# Aprt Adenine phosphoribosyltransferase in Rattus norvegicus [P36972]

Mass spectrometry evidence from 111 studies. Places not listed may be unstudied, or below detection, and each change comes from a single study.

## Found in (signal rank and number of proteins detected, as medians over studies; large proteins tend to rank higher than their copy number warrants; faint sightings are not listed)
• NR8383 macrophages [#80 of 1300 (1 study)]
• NR8383 cells [#140 of 3700 (2 studies, 83 to 190)]
• PC12 cells [#150 of 3600 (3 studies, 97 to 210)]
• lung [#230 of 5100 (3 studies, 200 to 290)]
• cochlea [#150 of 2000 (1 study)]
• spleen [#210 of 2600 (1 study)]
• left ventricle [#300 of 5400 (1 study)]
• cultured neuronal cells [#350 of 6300 (1 study)]
• bone marrow mesenchymal stromal cells [#380 of 7300 (1 study)]
• ovary [#220 of 2400 (1 study)]
• INS-1 832/13 cells [#290 of 3200 (1 study)]
• cardiac fibroblasts [#300 of 2800 (1 study)]
• trigeminal ganglion [#440 of 4800 (1 study)]
• thymus [#400 of 3800 (1 study)]
• kidney [#410 of 4000 (6 studies, 270 to 550)]
• cardiomyocytes [#390 of 3500 (4 studies, 170 to 570)]
• left atrium [#510 of 5600 (1 study)]
• heart ventricle [#310 of 2100 (1 study)]
• astrocytes [#330 of 2200 (2 studies, 100 to 560)]
• right atrium [#550 of 5700 (1 study)]
• right ventricle [#420 of 3200 (2 studies, 300 to 540)]
• plantaris muscle [#260 of 1100 (1 study)]
• heart [#370 of 2100 (14 studies, middle half 290 to 490)]
• cardiomyocyte-neuron co-culture [#400 of 2500 (1 study)]
• cerebral cortex [#510 of 3900 (1 study)]
• heart left ventricle [#470 of 3300 (5 studies, 300 to 1800)]
• frontal cortex [#640 of 5800 (2 studies, 480 to 800)]
• submandibular gland [#640 of 4700 (1 study)]
• RCS cells [#550 of 3400 (1 study)]
• primitive heart tube [#850 of 7100 (1 study)]
• colon [#440 of 1800 (1 study)]
• kidney tubules [#800 of 5900 (1 study)]
• muscle [#400 of 1400 (1 study)]
• cerebellar white matter [#760 of 4900 (1 study)]
• skin [#310 of 780 (1 study)]
• cerebellum molecular layer [#790 of 5100 (1 study)]
• skeletal muscle [#570 of 2600 (2 studies, 560 to 580)]
• liver [#650 of 3300 (13 studies, middle half 530 to 740)]
• heart primordium [#970 of 7200 (1 study)]
• periodontal ligament [#280 of 600 (1 study)]
• glomerulus [#940 of 6200 (1 study)]
• INS-1E cells [#1000 of 6300 (2 studies)]
• INS-1 cells [#940 of 5000 (1 study)]
• Sertoli cells [#910 of 4400 (1 study)]
• primary hepatocytes [#640 of 2200 (1 study)]
• liver microtissues [#410 of 880 (1 study)]
• urine [#610 of 1900 (1 study)]
• spinal cord [#1100 of 5500 (4 studies, 710 to 1200)]
• bronchoalveolar lavage fluid [#330 of 470 (1 study)]
• atrial cardiomyocytes [#1000 of 4400 (1 study)]
• C6 cells [#490 of 1100 (2 studies, 400 to 590)]
• spinal dorsal horn [#630 of 1700 (1 study)]
• brain [#850 of 3000 (8 studies, middle half 800 to 1300)]
• testis [#860 of 3000 (4 studies, 620 to 1200)]
• R28 cells [#1000 of 4200 (1 study)]
• prostate [#1000 of 3900 (1 study)]
• oligodendrocyte precursor cells [#990 of 3400 (1 study)]
• hippocampus [#1200 of 4400 (9 studies, middle half 1000 to 1200)]
• nucleus accumbens [#1500 of 5900 (2 studies, 1200 to 1800)]
• neurointermediate lobe of pituitary [#2000 of 7400 (2 studies, 1900 to 2100)]
• medial prefrontal cortex [#1600 of 4500 (1 study)]
• cortical neurons [#1400 of 3300 (2 studies, 1000 to 1800)]
• medial amygdala [#1700 of 4500 (1 study)]
• visual cortex [#1300 of 1900 (1 study)]
• neocortex [#1800 of 3300 (1 study)]
• lateral septum [#2000 of 3800 (1 study)]
• spermatocytes [#2200 of 4300 (1 study)]
• spermatids [#2300 of 4200 (1 study)]

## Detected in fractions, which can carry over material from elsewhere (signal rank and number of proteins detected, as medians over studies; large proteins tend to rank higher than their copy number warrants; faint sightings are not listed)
• outer renal cortex, depleted of abundant proteins [#200 of 1500 (1 study)]
• juxtamedullary renal cortex, depleted of abundant proteins [#210 of 1500 (1 study)]
• PC12 cells, culture medium [#280 of 1600 (2 studies, 240 to 320)]
• NR8383 cells, culture medium [#200 of 780 (1 study)]
• prefrontal cortex, cytosol [#320 of 1200 (2 studies)]
• cultured neuronal cells, culture medium [#560 of 2900 (1 study)]
• INS-1E cells, cytoplasm [#990 of 6800 (1 study)]
• frontal cortex, synaptosomes [#1100 of 6700 (1 study)]
• liver, microsomes [#1200 of 5400 (1 study)]

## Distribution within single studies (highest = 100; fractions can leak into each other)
• left ventricle 100, right ventricle 98, left atrium 42, right atrium 34
• lung 100, heart 96, spleen 93, kidney 69, down to testis 20
• lung 100, kidney 83, skeletal muscle 40, testis 18
• kidney 100, liver 62, brain 53, testis 41
• fractions of INS-1E cells: cytoplasm 100, whole 79, membranes 2, nucleus 2

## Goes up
• MCAO with 14 days reperfusion vs sham, in right cerebral cortex of adult rats: 1.5-fold (n=4)
• 3 days of differentiation vs undifferentiated myoblasts, in membrane-enriched fraction of rat L6 myoblast cell line differentiated into myotubes: 1.6-fold (n=3)
• 7-day myotubes vs undifferentiated myoblasts, in membrane-enriched fraction of rat L6 myoblast cell line differentiated into myotubes: 2.2-fold (n=3)

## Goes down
• bile acid diet (1% w/w, 10 days) vs control diet, in colonic epithelial cells isolated from male Wistar Munich rats: 1.4-fold (n=5)
• Torin1 vs untreated, Tex264 knockout, in rat RCS chondrosarcoma cells: 1.5-fold (n=4)

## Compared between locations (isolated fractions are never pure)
• C6 glioma cells vs astrocytes, in Rattus norvegicus: 4.3-fold lower (n=11)
• membrane fraction vs total lysate, in Rattus norvegicus INS-1E cells: 46-fold lower (n=3)
• nucleus vs total lysate, in Rattus norvegicus INS-1E cells: 40-fold lower (n=3)
• left atrium vs left ventricle, in heart tissue of rats: 2.4-fold lower (n=3)
• right atrium vs right ventricle, in heart tissue of rats: 2.8-fold lower (n=3)
• skeletal muscle vs heart, in Rattus norvegicus: 2.5-fold lower (n=8, technical repeats)
• leg muscle vs kidney, in Rattus norvegicus: 1.8-fold lower (n=4)
• testis vs liver, both fresh frozen, in Rattus norvegicus: 1.7-fold lower (n=4)
• testis vs kidney, in Rattus norvegicus: 4.5-fold lower (n=4)